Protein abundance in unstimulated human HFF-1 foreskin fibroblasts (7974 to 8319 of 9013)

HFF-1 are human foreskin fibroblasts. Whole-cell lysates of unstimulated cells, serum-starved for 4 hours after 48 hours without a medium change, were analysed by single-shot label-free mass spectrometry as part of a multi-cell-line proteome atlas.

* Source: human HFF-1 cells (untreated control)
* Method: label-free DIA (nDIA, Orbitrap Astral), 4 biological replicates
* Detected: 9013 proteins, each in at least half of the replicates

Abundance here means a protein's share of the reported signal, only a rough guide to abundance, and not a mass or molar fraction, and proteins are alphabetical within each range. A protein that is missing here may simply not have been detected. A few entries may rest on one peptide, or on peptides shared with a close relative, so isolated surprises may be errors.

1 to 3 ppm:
Gene name,Description
A4GALT,Lactosylceramide 4-alpha-galactosyltransferase
ABCB9,ABC-type oligopeptide transporter ABCB9
ABCG2,Broad substrate specificity ATP-binding cassette transporter ABCG2
ABHD13,Protein ABHD13
ABRAXAS1,BRCA1-A complex subunit Abraxas 1
ACAP3,"Arf-GAP with coiled-coil, ANK repeat and PH domain-containing protein 3"
ACP3,Prostatic acid phosphatase
ADAMTS13,A disintegrin and metalloproteinase with thrombospondin motifs 13
ADAMTS5,A disintegrin and metalloproteinase with thrombospondin motifs 5
ADAMTSL1,ADAMTS-like protein 1
ADCK1,AarF domain-containing protein kinase 1
ADCK5,Uncharacterized aarF domain-containing protein kinase 5
ADCY7,Adenylate cyclase type 7
ADPRM,Manganese-dependent ADP-ribose/CDP-alcohol diphosphatase
AFG1L,AFG1-like ATPase
AFMID,Kynurenine formamidase
AHRR,Aryl hydrocarbon receptor repressor
AKIP1,A-kinase-interacting protein 1
ALKBH3,Alpha-ketoglutarate-dependent dioxygenase alkB homolog 3
AMOT,Angiomotin
ANAPC15,Anaphase-promoting complex subunit 15
ANGPTL1,Angiopoietin-related protein 1
ANKRD34A,Ankyrin repeat domain-containing protein 34A
ANKRD39,Ankyrin repeat domain-containing protein 39
AP1AR,AP-1 complex-associated regulatory protein
APEX2,DNA-(apurinic or apyrimidinic site) endonuclease 2
ARHGEF25,Rho guanine nucleotide exchange factor 25
ARMC5,Armadillo repeat-containing protein 5
ARRB2,Beta-arrestin-2
ARSD,Arylsulfatase D
ARSJ,Arylsulfatase J
ATR,Serine/threonine-protein kinase ATR
B3GALNT1,"UDP-GalNAc:beta-1,3-N-acetylgalactosaminyltransferase 1"
B4GALT5,"Beta-1,4-galactosyltransferase 5"
BAZ2B,Bromodomain adjacent to zinc finger domain protein 2B
BHMT,Betaine--homocysteine S-methyltransferase 1
BICRA,BRD4-interacting chromatin-remodeling complex-associated protein
BLZF1,Golgin-45
BMP1,Bone morphogenetic protein 1
BRMS1L,Breast cancer metastasis-suppressor 1-like protein
BTBD1,BTB/POZ domain-containing protein 1
C1orf21,Uncharacterized protein C1orf21
C1QTNF5,Complement C1q tumor necrosis factor-related protein 5
C2CD2,C2 domain-containing protein 2
C2CD2L,Phospholipid transfer protein C2CD2L
C3orf18,Uncharacterized protein C3orf18
CCDC126,Coiled-coil domain-containing protein 126
CCDC28A,Coiled-coil domain-containing protein 28A
CCDC71,Coiled-coil domain-containing protein 71
CCDC82,Coiled-coil domain-containing protein 82
CDK14,Cyclin-dependent kinase 14
CENPL,Centromere protein L
CEP112,Centrosomal protein of 112 kDa
CEP135,Centrosomal protein of 135 kDa
CERS5,Ceramide synthase 5
CFLAR,CASP8 and FADD-like apoptosis regulator
CGAS,Cyclic GMP-AMP synthase
CHCHD4,Mitochondrial intermembrane space import and assembly protein 40
CHD9,Chromodomain-helicase-DNA-binding protein 9
CHSY3,Chondroitin sulfate synthase 3
CLCA2,Calcium-activated chloride channel regulator 2
CLOCK,Circadian locomoter output cycles protein kaput
CMC4,Cx9C motif-containing protein 4
CNTN3,Contactin-3
COA4,"Cytochrome c oxidase assembly factor 4 homolog, mitochondrial"
COL13A1,Collagen alpha-1(XIII) chain
COMTD1,Catechol O-methyltransferase domain-containing protein 1
CRPPA,D-ribitol-5-phosphate cytidylyltransferase
CTDSP2,Carboxy-terminal domain RNA polymerase II polypeptide A small phosphatase 2
CWF19L2,CWF19-like protein 2
CYP2S1,Cytochrome P450 2S1
CYREN,Cell cycle regulator of non-homologous end joining
DAPK1,Death-associated protein kinase 1
DCAF16,DDB1- and CUL4-associated factor 16
DENND6A,Protein DENND6A
DGKE,Diacylglycerol kinase epsilon
DGKH,Diacylglycerol kinase eta
DISC1,Disrupted in schizophrenia 1 protein
DMWD,Dystrophia myotonica WD repeat-containing protein
DNAJB9,DnaJ homolog subfamily B member 9
DNAJC30,"DnaJ homolog subfamily C member 30, mitochondrial"
DYNC2I1,Cytoplasmic dynein 2 intermediate chain 1
EIF1AD,Probable RNA-binding protein EIF1AD
EIF4E3,Eukaryotic translation initiation factor 4E type 3
ENDOV,Endonuclease V
ENGASE,Cytosolic endo-beta-N-acetylglucosaminidase
ENTPD5,Nucleoside diphosphate phosphatase ENTPD5
ENTPD6,Ectonucleoside triphosphate diphosphohydrolase 6
ERICH1,Glutamate-rich protein 1
FABP4,"Fatty acid-binding protein, adipocyte"
FAM171A2,Protein FAM171A2
FAM89B,Leucine repeat adapter protein 25
FBH1,F-box DNA helicase 1
FBXL7,F-box/LRR-repeat protein 7
FBXO11,F-box only protein 11
FBXO17,F-box only protein 17
FBXW2,F-box/WD repeat-containing protein 2
FES,Tyrosine-protein kinase Fes/Fps
FGD6,"FYVE, RhoGEF and PH domain-containing protein 6"
FMNL1,Formin-like protein 1
FOXF2,Forkhead box protein F2
FOXO3,Forkhead box protein O3
FZR1,Fizzy-related protein homolog
GAB2,GRB2-associated-binding protein 2
GAL3ST4,Galactose-3-O-sulfotransferase 4
GDPGP1,GDP-D-glucose phosphorylase 1
GEM,GTP-binding protein GEM
GMCL1,Germ cell-less protein-like 1
GPRASP2,G-protein coupled receptor-associated sorting protein 2
GRHL1,Grainyhead-like protein 1 homolog
GRTP1,Growth hormone-regulated TBC protein 1
GSE1,Genetic suppressor element 1
GTPBP2,GTP-binding protein 2
HAUS2,HAUS augmin-like complex subunit 2
HDAC10,Polyamine deacetylase HDAC10
HERPUD2,Homocysteine-responsive endoplasmic reticulum-resident ubiquitin-like domain member 2 protein
HIC1,Hypermethylated in cancer 1 protein
HLA-F,"HLA class I histocompatibility antigen, alpha chain F"
HMSD,Serpin-like protein HMSD
HOXA10,Homeobox protein Hox-A10
HOXA11,Homeobox protein Hox-A11
HOXA13,Homeobox protein Hox-A13
HOXC10,Homeobox protein Hox-C10
HPS1,BLOC-3 complex member HPS1
HS6ST1,Heparan-sulfate 6-O-sulfotransferase 1
HSD17B6,17-beta-hydroxysteroid dehydrogenase type 6
IFFO1,Non-homologous end joining factor IFFO1
IFI27L2,Interferon alpha-inducible protein 27-like protein 2
IFT43,Intraflagellar transport protein 43 homolog
ING3,Inhibitor of growth protein 3
IPP,Actin-binding protein IPP
ISG20L2,Interferon-stimulated 20 kDa exonuclease-like 2
ITPKA,Inositol-trisphosphate 3-kinase A
JDP2,Jun dimerization protein 2
JMJD1C,Probable JmjC domain-containing histone demethylation protein 2C
JMJD4,2-oxoglutarate and iron-dependent oxygenase JMJD4
JMJD8,JmjC domain-containing protein 8
KANSL3,KAT8 regulatory NSL complex subunit 3
KAT14,Cysteine-rich protein 2-binding protein
KAT6B,Histone acetyltransferase KAT6B
KATNIP,Katanin-interacting protein
KCTD2,BTB/POZ domain-containing protein KCTD2
KCTD7,BTB/POZ domain-containing protein KCTD7
KDM5C,Lysine-specific demethylase 5C
KIAA1549,UPF0606 protein KIAA1549
KITLG,Kit ligand
KLHL20,Kelch-like protein 20
KLHL7,Kelch-like protein 7
KMT2C,Histone-lysine N-methyltransferase 2C
KRT82,"Keratin, type II cuticular Hb2"
LDB3,LIM domain-binding protein 3
LIMS3/LIMS4,LIM and senescent cell antigen-like-containing domain protein 3
LNX2,Ligand of Numb protein X 2
LRIG1,Leucine-rich repeats and immunoglobulin-like domains protein 1
LRRC32,Transforming growth factor beta activator LRRC32
LTBP3,Latent-transforming growth factor beta-binding protein 3
LYSMD1,LysM and putative peptidoglycan-binding domain-containing protein 1
MALSU1,Mitochondrial assembly of ribosomal large subunit protein 1
MAMDC2,MAM domain-containing protein 2
MAP9,Microtubule-associated protein 9
MARK4,MAP/microtubule affinity-regulating kinase 4
MBOAT1,Membrane-bound glycerophospholipid O-acyltransferase 1
MED11,Mediator of RNA polymerase II transcription subunit 11
MELTF,Melanotransferrin
MFAP4,Microfibril-associated glycoprotein 4
MFSD8,Major facilitator superfamily domain-containing protein 8
MLX,Max-like protein X
MPV17L2,Mpv17-like protein 2
MRPS18C,Small ribosomal subunit protein bS18m
MSANTD2,Myb/SANT-like DNA-binding domain-containing protein 2
MTFMT,"Methionyl-tRNA formyltransferase, mitochondrial"
MTRF1L,"Peptide chain release factor 1-like, mitochondrial"
MTUS1,Microtubule-associated tumor suppressor 1
MUC16,Mucin-16
MUL1,Mitochondrial ubiquitin ligase activator of NFKB 1
MXD4,Max dimerization protein 4
MZT2A,Mitotic-spindle organizing protein 2A
NDEL1,Nuclear distribution protein nudE-like 1
NDFIP1,NEDD4 family-interacting protein 1
NDUFC1,"NADH dehydrogenase [ubiquinone] 1 subunit C1, mitochondrial"
NEK8,Serine/threonine-protein kinase Nek8
NEU3,Sialidase-3
NEURL4,Neuralized-like protein 4
NFATC1,"Nuclear factor of activated T-cells, cytoplasmic 1"
NHS,Actin remodeling regulator NHS
NIPA1,Magnesium transporter NIPA1
NIPAL3,NIPA-like protein 3
NIPSNAP3B,Protein NipSnap homolog 3B
NKAPD1,Uncharacterized protein NKAPD1
NLGN4Y,"Neuroligin-4, Y-linked"
NMES1,Normal mucosa of esophagus-specific gene 1 protein
NOVA1,RNA-binding protein Nova-1
NPAT,Protein NPAT
NPR3,Atrial natriuretic peptide receptor 3
NSMCE2,E3 SUMO-protein ligase NSE2
NSUN6,tRNA (cytosine(72)-C(5))-methyltransferase NSUN6
NTNG1,Netrin-G1
OAS2,2'-5'-oligoadenylate synthase 2
OGFRL1,Opioid growth factor receptor-like protein 1
ORAI3,Protein orai-3
OSBPL7,Oxysterol-binding protein-related protein 7
PACC1,Proton-activated chloride channel
PAPOLG,Poly(A) polymerase gamma
PBX3,Pre-B-cell leukemia transcription factor 3
PCDHGA2,Protocadherin gamma-A2
PCGF6,Polycomb group RING finger protein 6
PDCD1LG2,Programmed cell death 1 ligand 2
PDGFD,Platelet-derived growth factor D
PEMT,Phosphatidylethanolamine N-methyltransferase
PER2,Period circadian protein homolog 2
PGAP1,GPI inositol-deacylase
PGBD3,PiggyBac transposable element-derived protein 3
PIGN,GPI ethanolamine phosphate transferase 1
PIK3C2B,Phosphatidylinositol 4-phosphate 3-kinase C2 domain-containing subunit beta
PIK3CD,"Phosphatidylinositol 4,5-bisphosphate 3-kinase catalytic subunit delta isoform"
PINX1,PIN2/TERF1-interacting telomerase inhibitor 1
PKNOX1,Homeobox protein PKNOX1
PLCG2,"1-phosphatidylinositol 4,5-bisphosphate phosphodiesterase gamma-2"
PLCL2,Inactive phospholipase C-like protein 2
PLEK,Pleckstrin
PLEKHJ1,Pleckstrin homology domain-containing family J member 1
PLXNB1,Plexin-B1
PODNL1,Podocan-like protein 1
POLE,DNA polymerase epsilon catalytic subunit A
POMT2,Protein O-mannosyl-transferase 2
PPTC7,Protein phosphatase PTC7 homolog
PSD4,PH and SEC7 domain-containing protein 4
PTPRU,Receptor-type tyrosine-protein phosphatase U
QPCT,Glutaminyl-peptide cyclotransferase
R3HDM2,R3H domain-containing protein 2
RAB36,Ras-related protein Rab-36
RAD54L2,Helicase ARIP4
RALGDS,Ral guanine nucleotide dissociation stimulator
RASA4B,Ras GTPase-activating protein 4B
RASGRP3,Ras guanyl-releasing protein 3
RBFA,"Putative ribosome-binding factor A, mitochondrial"
RBM41,RNA-binding protein 41
RBM43,RNA-binding protein 43
RCAN1,Calcipressin-1
RENBP,N-acylglucosamine 2-epimerase
RFXAP,Regulatory factor X-associated protein
RNF146,E3 ubiquitin-protein ligase RNF146
RNF150,RING finger protein 150
RNF169,E3 ubiquitin-protein ligase RNF169
RNF216,E3 ubiquitin-protein ligase RNF216
RNLS,Renalase
ROMO1,Reactive oxygen species modulator 1
ROR2,Tyrosine-protein kinase transmembrane receptor ROR2
RSAD1,"Radical S-adenosyl methionine domain-containing protein 1, mitochondrial"
RSBN1L,Lysine-specific demethylase RSBN1L
RTKN,Rhotekin
RYBP,RING1 and YY1-binding protein
SALL3,Sal-like protein 3
SCAPER,S phase cyclin A-associated protein in the endoplasmic reticulum
SCARA3,Scavenger receptor class A member 3
SCLT1,Sodium channel and clathrin linker 1
SDHAF2,"Succinate dehydrogenase assembly factor 2, mitochondrial"
SELENOK,Selenoprotein K
SEMA3A,Semaphorin-3A
SENP6,Sentrin-specific protease 6
SERAC1,Protein SERAC1
SERINC3,Serine incorporator 3
SERPINF1,Pigment epithelium-derived factor
SESN1,Sestrin-1
SETD1B,Histone-lysine N-methyltransferase SETD1B
SH2D5,SH2 domain-containing protein 5
SIAH1,E3 ubiquitin-protein ligase SIAH1
SIPA1L2,Signal-induced proliferation-associated 1-like protein 2
SLC16A4,Monocarboxylate transporter 5
SLC23A2,Solute carrier family 23 member 2
SLC25A38,Mitochondrial glycine transporter
SLC26A11,Sodium-independent sulfate anion transporter
SLC26A6,Solute carrier family 26 member 6
SLC29A3,Equilibrative nucleoside transporter 3
SLC2A12,"Solute carrier family 2, facilitated glucose transporter member 12"
SLC35C2,Solute carrier family 35 member C2
SLC35F5,Solute carrier family 35 member F5
SLC39A3,Zinc transporter ZIP3
SLC66A2,Solute carrier family 66 member 2
SLITRK4,SLIT and NTRK-like protein 4
SMPD2,Sphingomyelin phosphodiesterase 2
SNRNP35,U11/U12 small nuclear ribonucleoprotein 35 kDa protein
SOX6,Transcription factor SOX-6
SPA17,Sperm surface protein Sp17
SPATA2,Spermatogenesis-associated protein 2
SPATA2L,Spermatogenesis-associated protein 2-like protein
SREBF1,Sterol regulatory element-binding protein 1
SSH2,Protein phosphatase Slingshot homolog 2
SSPN,Sarcospan
STARD4,StAR-related lipid transfer protein 4
STC2,Stanniocalcin-2
SULT1E1,Sulfotransferase 1E1
TAF1,Transcription initiation factor TFIID subunit 1
TBX5,T-box transcription factor TBX5
TCF3,Transcription factor E2-alpha
TENT5A,Terminal nucleotidyltransferase 5A
TERF1,Telomeric repeat-binding factor 1
THEM4,Acyl-coenzyme A thioesterase THEM4
TICAM2,TIR domain-containing adapter molecule 2
TINF2,TERF1-interacting nuclear factor 2
TLCD1,TLC domain-containing protein 1
TLCD3A,TLC domain-containing protein 3A
TMEM127,Transmembrane protein 127
TMEM143,Transmembrane protein 143
TMEM161B,Transmembrane protein 161B
TMEM260,Protein O-mannosyl-transferase TMEM260
TMEM62,Transmembrane protein 62
TMT1B,Thiol S-methyltransferase TMT1B
TNFRSF10C,Tumor necrosis factor receptor superfamily member 10C
TRAF3IP1,TRAF3-interacting protein 1
TRAF7,E3 ubiquitin-protein ligase TRAF7
TRAK1,Trafficking kinesin-binding protein 1
TRIM13,E3 ubiquitin-protein ligase TRIM13
TRMU,Mitochondrial tRNA-specific 2-thiouridylase 1
TRO,Trophinin
TRPS1,Zinc finger transcription factor Trps1
TSPAN10,Tetraspanin-10
TTC3,E3 ubiquitin-protein ligase TTC3
TTC8,Tetratricopeptide repeat protein 8
TYW3,tRNA wybutosine-synthesizing protein 3 homolog
UBE2E1,Ubiquitin-conjugating enzyme E2 E1
ULBP3,UL16-binding protein 3
UQCC4,Ubiquinol-cytochrome c reductase complex assembly factor 4
UQCC5,Ubiquinol-cytochrome c reductase complex assembly factor 5
USP30,Ubiquitin carboxyl-terminal hydrolase 30
VGLL3,Transcription cofactor vestigial-like protein 3
VHL,von Hippel-Lindau disease tumor suppressor
WDCP,WD repeat and coiled-coil-containing protein
WDR62,WD repeat-containing protein 62
ZBTB11,Zinc finger and BTB domain-containing protein 11
ZBTB20,Zinc finger and BTB domain-containing protein 20
ZDHHC18,Palmitoyltransferase ZDHHC18
ZDHHC8,Palmitoyltransferase ZDHHC8
ZFAND5,AN1-type zinc finger protein 5
ZHX1,Zinc fingers and homeoboxes protein 1
ZKSCAN8,Zinc finger protein with KRAB and SCAN domains 8
ZMAT3,Zinc finger matrin-type protein 3
ZMYM1,Zinc finger MYM-type protein 1
ZNF106,Zinc finger protein 106
ZNF358,Zinc finger protein 358
ZNF362,Zinc finger protein 362
ZNF444,Zinc finger protein 444
ZNF48,Zinc finger protein 48
ZNF644,Zinc finger protein 644
ZNF830,Zinc finger protein 830
ZSCAN26,Zinc finger and SCAN domain-containing protein 26